Title: Arabidopsis thaliana non-specific serine/threonine protein kinase (At3g63260)

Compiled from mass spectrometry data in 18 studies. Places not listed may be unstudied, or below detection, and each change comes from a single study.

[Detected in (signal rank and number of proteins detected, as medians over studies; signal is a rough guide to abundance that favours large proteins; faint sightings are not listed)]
* shoot: #1400 of 5000 (2 studies)
* root: #1900 of 7100 (4 studies, 1300 to 2700)
* leaf epidermis: #1700 of 3700 (1 study)
* leaf epidermis (Arabidopsis thaliana with Fusarium graminearum): #2200 of 3600 (1 study)
* leaf: #2100 of 3100 (3 studies, 1300 to 2600)
* seedling: #2700 of 5000 (5 studies, 2200 to 3800)
* whole plant: #2700 of 4600 (3 studies, 2600 to 2900)

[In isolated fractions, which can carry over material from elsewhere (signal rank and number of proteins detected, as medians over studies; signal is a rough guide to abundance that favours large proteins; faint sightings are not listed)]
* cultured cells, clathrin-coated vesicles: #310 of 3400 (1 study)

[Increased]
* carbon starvation vs control with carbon, in atg5 knockout — Arabidopsis thaliana plants — quantified only in atg5 carbon starvation (n=4)
* carbon starvation vs control with carbon, in atg8 nine-gene mutant — Arabidopsis thaliana plants — quantified only in atg8 carbon starvation (n=4)

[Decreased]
* proUBQ10::sfGFP-MfnG (OMY-producing) vs wild type — shoots of 14-day-old Arabidopsis thaliana seedlings grown on MS Gelzan plates — 1.8× (n=3)

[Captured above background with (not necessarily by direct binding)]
* TurboID-ROP6 pull-down vs TurboID-YFP alone, both mock-treated — streptavidin pull-downs from 7-day-old Arabidopsis thaliana seedlings expressing TurboID-Venus-ROP6 vs streptavidin pull-downs from 7-day-old Arabidopsis thaliana seedlings expressing TurboID-YFP — quantified only in ROP6 mock (n=3)
* TurboID-ROP6 pull-down vs TurboID-YFP alone, both IAA-treated — streptavidin pull-downs from 7-day-old Arabidopsis thaliana seedlings expressing TurboID-Venus-ROP6 vs streptavidin pull-downs from 7-day-old Arabidopsis thaliana seedlings expressing TurboID-YFP — 15× (n=3)
* NRL5-miniTurbo pull-down vs promoter-only YFP-miniTurbo, both on control plates — miniTurbo proximity-labelling pull-downs from Arabidopsis thaliana seedlings — 2.4× (n=6)
* NRL5-miniTurbo pull-down vs promoter-only YFP-miniTurbo, both under low water potential — miniTurbo proximity-labelling pull-downs from Arabidopsis thaliana seedlings — 2.6× (n=4)
* NRL5 P335L-miniTurbo pull-down vs promoter-only YFP-miniTurbo, both on control plates — miniTurbo proximity-labelling pull-downs from Arabidopsis thaliana seedlings — 2.6× (n=6)

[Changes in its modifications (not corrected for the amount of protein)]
* K208 ubiquitination (K-ε-GG) (AT3G63260): dexamethasone (10 µM, 6 h, VND7 induction) vs mock, in VND7-VP16-GR line — 10-day-old Arabidopsis thaliana seedlings — 1.9× lower (n=4)